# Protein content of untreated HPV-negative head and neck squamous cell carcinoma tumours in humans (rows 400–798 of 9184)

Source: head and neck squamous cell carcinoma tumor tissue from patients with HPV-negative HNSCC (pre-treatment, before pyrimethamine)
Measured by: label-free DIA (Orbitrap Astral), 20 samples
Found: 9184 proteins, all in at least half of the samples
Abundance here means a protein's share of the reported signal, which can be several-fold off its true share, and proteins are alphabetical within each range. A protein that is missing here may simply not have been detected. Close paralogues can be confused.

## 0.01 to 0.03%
ABHD14B
ACTR2
ACTR3
AHNAK2
AHSA1
AHSG
AKR1B10
ALDH18A1
ALYREF
ANK1
ANP32A
ANP32B
ANXA3
ANXA6
ANXA7
ANXA8
APEX1
APOA4
APOB
APOC1
APOC2
APOH
ARF4
ARHGAP1
ARHGDIB
ARL6IP5
ARPC1B
ARPC2
ARPC4
ARPC5
ATIC
ATP1A1
ATP1A3
ATP5F1C
ATP5F1D
ATP5MG
ATP5PB
ATP5PD
ATP5PO
AZU1
BANF1
BASP1
BCAT2
BIN1
BPNT2
BUD13
C1QB
C4BPA
C9
CALU
CAMK2D
CAMP
CAPN1
CAPNS2
CAPZA1
CAPZB
CARHSP1
CAST
CAV1
CBR1
CCT2
CCT3
CCT4
CCT6A
CCT7
CCT8
CD44
CD59
CD9
CDC37
CDK17
CFH
CHMP2A
CKAP4
CLIC4
CLINT1
CLTB
CMPK1
CNBP
CNDP2
CNN2
COMT
CORO1C
COTL1
COX6B1
COX6C
COX7A2
CRABP2
CRIP1
CRYAB
CS
CTNNA1
CTSC
CTTN
CYB5R3
CYBC1
DAAM1
DCTN1
DDAH1
DDX17
DDX21
DDX39B
DDX3X
DDX5
DDX51
DES
DHRS1
DLD
DNAJA2
DNAJC8
DNAJC9
DPYSL2
DSC2
DSC3
DSG1
DSG3
DSTN
EEF1B2
EIF2AK2
EIF2S3
EIF3A
EIF3B
EIF3I
EIF3L
EIF4H
EIF5
EIF6
ELANE
ELOC
EML3
EPPK1
ERGIC3
ERH
ERP44
ESD
EXOC3
EZR
F13A1
FAM83H
FAM98B
FBN1
FKBP2
FLNC
FNBP1
FTH1
FTL
FUS
G3BP1
G6PD
GBP1
GBP2
GC
GCN1
GLO1
GLUD1
GMPS
GNAI2
GNAS
GNB2
GOLGA2
GOLGA5
GOLGB1
GPNMB
GSDME
H1-0
HADHA
HADHB
HAGH
HBZ
HDGF
HEATR1
HINT1
HMGA1
HMGN2
HNRNPDL
HNRNPLL
HNRNPR
HSPA9
HSPG2
HSPH1
HUWE1
IDH1
IDH2
IDH3B
IGHM
IGHV3-7
IGHV3-74
IGKV2D-29
IGKV3-20
ILF3
INIP
INTS8
IQGAP1
ISG15
ITGB4
ITIH2
KHDRBS1
KPNB1
KRT8
KRT9
KRTDAP
LAD1
LAMP1
LAP3
LGALS3BP
LMNB1
LRRC59
MACF1
MAN1B1
MAP4
MARK3
MATR3
MDH1
MICAL1
MPO
MRPL11
MRPL43
MSRB2
MT-CO2
MVP
MYO1C
MYO1E
MYOF
MZB1
NACA
NAMPT
NASP
NCOR1
NES
NFIX
NIT2
NME1
NNMT
NONO
NPC2
NPEPPS
NQO1
NSUN2
NUCB1
NUMA1
NUP214
NUP54
NUTF2
OAS3
OAT
OLA1
ORM2
PA2G4
PABPC1
PARK7
PARP9
PATL1
PDLIM1
PDLIM5
PGD
PGM2
PHB1
PHB2
PI3
PIP4K2A
PITPNB
PKP3
PLG
PLIN3
PLP2
PNP
POLR2B
POSTN
PPA1
PPL
PPP1CA
PPP1CB
PPP2R1A
PRDX3
PRKCSH
PRKDC
PSMA3
PSMA5
PSMA6
PSMA7
PSMB2
PSMB8
PSMB9
PSMC2
PSMD2
PSME2
PTBP3
PTGR1
PTPRC
PYCARD
RAB11B
RAB1A
RAB5C
RAB7A
RAC3
RAD23A
RAP1A
RBMX
RBP4
RHOC
RPL10
RPL13
RPL15
RPL17
RPL21
RPL24
RPL26
RPL27
RPL27A
RPL28
RPL29
RPL31
RPL32
RPL34
RPL35
RPL36
RPL36A
RPL4
RPL8
RPL9
RPN2
RPS10
RPS16
RPS17
RPS21
RPS23
RPS26
RPS29
RPS8
RRBP1
S100P
SAMHD1
SAR1B
SCYL1
SCYL2
SEC61B
SEC63
SEPTIN2
SERPINA3
SERPINB1
SET
SF3B2
SLC25A24
SLC25A5
SLC3A2
SLC67A1
SNRPB
SPCS3
SPTB
SQOR
SRSF3
STIP1
STMN1
STOM
STX7
SUB1
SUCLG2
SUMO1
TAF15
TAGLN
TAPBP
TCERG1
THY1
TLN1
TM9SF3
TMED9
TMEM245
TP53BP1
TPP1
TPSB2
TRA2B
TRIM29
TTR
TXNDC17
UBE2L3
UBE2N
UBE2NL
UBE2V1
UBE4A
UFD1
UGP2
UQCRC1
UQCRC2
USP3
USP47
VAT1
VCL
VPS13C
VTN
WDR1
XPNPEP1
XPO1
XRCC5
XRCC6
YBX3
YWHAH
ZFTRAF1
ZNF638
ZYX